**Homo sapiens Ly6/PLAUR domain-containing protein 3 (LYPD3) [O95274]**

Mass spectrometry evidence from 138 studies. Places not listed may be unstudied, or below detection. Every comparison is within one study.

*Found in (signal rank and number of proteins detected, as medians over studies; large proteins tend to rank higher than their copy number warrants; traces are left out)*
- uterine fluid: #150 of 2400 (1 study)
- sweat: #110 of 920 (2 studies, 110 to 120)
- saliva: #120 of 750 (12 studies, middle half 99 to 150)
- esophageal epithelium: #300 of 2500 (1 study)
- organotypic epidermis: #560 of 6700 (1 study)
- esophagus: #350 of 2000 (4 studies, 67 to 1100)
- skin organoid epidermis: #730 of 7100 (1 study)
- cervix: #190 of 460 (1 study)
- tumor interstitial fluid: #430 of 2200 (1 study)
- anus: #480 of 2600 (1 study)
- epidermis of skin equivalent: #620 of 3700 (1 study)
- epidermis: #340 of 1000 (3 studies, 300 to 560)
- gingival crevicular fluid: #330 of 880 (1 study)
- head and neck squamous cell carcinoma tumor: #1100 of 9200 (1 study)
- semen: #310 of 720 (1 study)
- bronchial epithelial cells (Homo sapiens with Severe acute respiratory syndrome-related coronavirus): #920 of 5400 (1 study)
- urine: #510 of 1500 (9 studies, middle half 330 to 660)
- stratum corneum: #870 of 3500 (1 study)
- amniotic fluid: #620 of 1800 (1 study)
- sputum: #640 of 1800 (3 studies, 330 to 680)
- bronchial epithelial cells: #1000 of 4600 (2 studies, 730 to 1300)
- aqueous humor: #490 of 940 (4 studies, 390 to 620)
- SCaBER cells: #1300 of 5400 (1 study)
- skin: #800 of 2000 (11 studies, middle half 710 to 1200)
- N/TERT-1 keratinocytes: #1500 of 6900 (1 study)
- bronchoalveolar lavage fluid: #840 of 2000 (1 study)
- bronchial epithelial cells (Homo sapiens with Severe acute respiratory syndrome coronavirus 2): #1400 of 5400 (1 study)
- saliva (microbial community with Homo sapiens): #650 of 1100 (1 study)
- nasal secretions: #760 of 1400 (1 study)
- amnion: #960 of 2100 (1 study)
- dermal interstitial fluid: #630 of 900 (1 study)
- tonsil: #1400 of 3600 (2 studies, 640 to 2100)
- tear fluid and conjunctival cells: #760 of 1100 (1 study)
- oral squamous cell carcinoma: #1700 of 4600 (1 study)
- oral squamous cell carcinoma tissue: #1200 of 1700 (1 study)
- mammary xenograft tumor (Homo sapiens with Mus musculus): #2600 of 8100 (1 study)
- prostate: #1400 of 2500 (1 study)
- epidermal keratinocytes: #1700 of 3400 (2 studies, 1600 to 1800)
- dental plaque (microbial community with Homo sapiens): #1400 of 2500 (1 study)
- monocyte-derived mature dendritic cells (Homo sapiens with Human alphaherpesvirus 2): #1800 of 3900 (1 study)
- monocyte-derived mature dendritic cells: #1900 of 3900 (1 study)
- tear fluid: #1700 of 3200 (2 studies)
- placenta barrier model: #2500 of 7000 (1 study)
- monocyte-derived mature dendritic cells (Homo sapiens with Human alphaherpesvirus 1): #2000 of 3900 (1 study)
- melanoma: #2500 of 6100 (2 studies, 1200 to 3800)
- mature monocyte-derived dendritic cells (Homo sapiens with human herpesvirus 2): #2100 of 3800 (1 study)
- RT-112 cells: #1700 of 2600 (1 study)
- SCC-25 cells: #2000 of 3300 (1 study)
- NCI-H1568 cells: #3000 of 7200 (1 study)
- NCI-H838 cells: #2000 of 3100 (1 study)
- AsPC-1 cells: #3100 of 6700 (1 study)
- lung: #3300 of 7800 (2 studies, 1900 to 4800)
- mature monocyte-derived dendritic cells: #2500 of 3800 (1 study)
- gastric cancer cell lines: #3500 of 7500 (1 study)
- choroid plexus organoids: #3200 of 6300 (1 study)
- MCF7 cells: #3000 of 5200 (12 studies, middle half 2300 to 3900)
- mature monocyte-derived dendritic cells (Homo sapiens with human herpesvirus 1): #2600 of 3800 (1 study)
- pericytes (Homo sapiens with Severe acute respiratory syndrome coronavirus 2): #3400 of 6500 (1 study)
- nasal epithelium ALI culture (Homo sapiens with Severe acute respiratory syndrome coronavirus 2): #3000 of 4300 (1 study)
- pericytes (Homo sapiens with Human immunodeficiency virus 1 with Severe acute respiratory syndrome coronavirus 2): #3700 of 6500 (1 study)
- urothelial cells (Homo sapiens with BK polyomavirus): #4200 of 7500 (1 study)
- pericytes: #4000 of 6500 (1 study)
- BT-20 cells: #4500 of 8100 (1 study)
- urothelial cells: #4400 of 7500 (1 study)
- MCF7 and T47D cells: #4400 of 7400 (1 study)
- HPAC cells: #4100 of 6100 (1 study)
- HaCaT cells (Homo sapiens with Human alphaherpesvirus 1): #4300 of 6600 (1 study)
- Huh7 cells: #4200 of 6200 (1 study)
- HaCaT cells: #4400 of 6600 (1 study)
- Calu-3 cells: #4900 of 7400 (1 study)
- Caco-2 cells: #4900 of 7400 (1 study)
- trophectoderm-like cells: #5400 of 8600 (1 study)
- KYSE-270 cells: #5700 of 8300 (1 study)

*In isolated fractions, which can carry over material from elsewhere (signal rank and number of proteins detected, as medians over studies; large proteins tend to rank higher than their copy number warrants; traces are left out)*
- N/TERT keratinocytes, cell surface: #37 of 2800 (1 study)
- PANC-1 cells, cell surface: #75 of 1400 (1 study)
- HaCaT cells, cell surface: #160 of 1100 (1 study)
- skin, amyloid fibril extract: #250 of 1900 (1 study)
- blood plasma, depleted of abundant proteins: #320 of 2200 (3 studies, 250 to 860)
- HF-TERT fibroblasts, cell surface (Homo sapiens with human cytomegalovirus): #290 of 1700 (1 study)
- BxPC-3 cells, culture medium: #370 of 2600 (1 study)
- keratinocytes, culture medium: #390 of 1600 (1 study)
- MCF10A cells, extracellular vesicles: #450 of 2100 (1 study)
- HBEC34-KT cells, culture medium: #820 of 5000 (1 study)

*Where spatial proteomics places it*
- endoplasmic reticulum, including peroxisome (UniProt gives cell membrane): NCI-H322 cells

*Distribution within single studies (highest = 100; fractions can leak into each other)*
- upper aerodigestive tract cancer cell lines 100, thyroid cancer cells 78, esophagus cancer cell lines 78, breast cancer cell lines 77, down to bone cancer cell lines 7
- SK-BR-3 cells 100, MCF7 cells 50, HCC70 cells 47, LCC2 cells 45, down to BT-549 cells 9
- HCC38 cells 100, HCC1143 cells 88, MCF7 cells 65, HCC1419 cells 46, down to MDA-MB-157 cells 10
- AsPC-1 cells 100, HPAC cells 42, SW1990 cells 18, PANC-1 cells 7
- NCI-H1437 cells culture medium 100, NCI-H1975 cells culture medium 52, NCI-H23 cells culture medium 4

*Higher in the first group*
- 4 months after COVID-19 vs acute phase, in serum from human adults depleted of abundant proteins: 1.9-fold (n=16)
- toxic epidermal necrolysis vs healthy skin, in pan-cytokeratin-positive keratinocytes laser-microdissected from FFPE skin biopsies of people: 1.7-fold (n=5)
- V8 protease (24 h) vs vehicle control, in culture medium of human HaCaT keratinocytes: 3.2-fold (n=5)
- day 17 of differentiation vs day 0, in human induced pluripotent stem cells differentiated into keratinocytes in culture: quantified only in Day 17 (n=5)
- pitavastatin (24 h) vs DMSO, in BRAF-inhibitor resistant cells, in human K029A melanoma cells: 3.7-fold (n=3)
- chronic BRAF-inhibitor resistant vs parental, both DMSO-treated, in human K029A melanoma cells: 12-fold (n=3)
- pitavastatin (24 h) vs DMSO, in LacZ-expressing cells, in chronically BRAF-inhibitor adapted human K029A melanoma cells: 6-fold (n=3)
- squamous cell carcinoma vs adenocarcinoma, in early-stage non-small cell lung cancer tumours: 3.4-fold (n=32)
- FGF2 (24 h) vs control, in human MCF-7 breast cancer cells: 1.7-fold (n=3)
- STARD7 shRNA knockdown vs control shRNA, in human MCF7 breast cancer cells: 3.3-fold (n=3)
- long-term estrogen-deprived (LTED) vs parental, both serum-starved and unstimulated, in human MCF7 breast cancer cells: 1.9-fold (n=3)
- long-term estrogen-deprived (LTED) cells in their own estrogen-free medium vs parental cells in normal medium, in human MCF7 breast cancer cells: 1.9-fold (n=3)
- Sjögren's disease vs healthy controls, in saliva of adult women: 2.5-fold (n=19)

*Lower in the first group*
- SARS-CoV-2 infection vs mock, both vehicle-treated, in primary normal human bronchial epithelial cells (NHBE) grown in culture: 3-fold (n=6)
- SARS-CoV-2 infection (24 h) vs mock, in human Caco-2 cells: 1.4-fold (n=3)
- passage 0 vs day 17 of differentiation, in human induced pluripotent stem cells differentiated into keratinocytes in culture: 1.5-fold (n=5)
- erdafitinib-resistant vs parental, in human JMSU1 bladder cancer cells: 2.2-fold (n=3)
- pitavastatin plus GGPP vs pitavastatin alone, in BRAF-inhibitor resistant cells, in human K029A melanoma cells: 4-fold (n=3)
- MALAT1 knockdown vs negative control, in human LM3 hepatocellular carcinoma cells: quantified only in control (n=3)
- Melbourne Medium vs conventional DMEM, both in 2D culture, in human MCF-7 breast cancer cells: 1.7-fold (n=4)
- tamoxifen-resistant (TAMR) vs parental, both serum-starved and unstimulated, in human MCF7 breast cancer cells: 2.4-fold (n=3)
- CD44 siRNA knockdown vs control, in human MDA-MB-468 breast cancer cells: 1.6-fold (n=3)
- radioresistant OE33R vs parental radiosensitive OE33P, in human OE33 oesophageal adenocarcinoma cells: 2.2-fold (n=4)
- recipients 4 weeks after transplantation vs donors before transplantation, in urine of people in living kidney transplantation: 2.3-fold (n=23)

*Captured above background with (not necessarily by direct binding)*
- StcE E447D pull-down vs unenriched lysate, in StcE E447D mucin pull-downs from human Capan-2 pancreatic cancer cell lysate vs human Capan-2 pancreatic cancer cell lysate: 7800-fold (n=3)
- Ac4GalNAz-labelled pull-down vs vehicle (DMSO) pull-down, in streptavidin pull-downs of newly synthesized extracellular matrix proteins from human NCI-H358 lung carcinoma cells grown in decellularized rat lung scaffolds: quantified only in scaffold Ac4GalNAz (n=3)
- StcE E447D pull-down vs unenriched lysate, in StcE E447D mucin pull-downs from human SK-BR-3 breast cancer cell lysate vs human SK-BR-3 breast cancer cell lysate: 900-fold (n=3)

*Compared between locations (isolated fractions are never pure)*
- cultured fibroblasts vs cultured keratinocytes, in Homo sapiens: quantified only in keratinocytes (n=5)